MCO15.16, At5g55210, Arabidopsis thaliana

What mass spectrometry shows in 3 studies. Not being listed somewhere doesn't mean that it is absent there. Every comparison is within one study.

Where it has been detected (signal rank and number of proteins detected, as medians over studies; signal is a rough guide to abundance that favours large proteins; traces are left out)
- whole plant: rank 2600 of 10000 (1 study)
- seedling: rank 3700 of 6800 (1 study)

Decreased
- imbibed (48 h) vs after-ripened seeds, monosomal fraction [seeds of Arabidopsis thaliana accession Cvi-0]: quantified only in Cvi AR mono (n=3)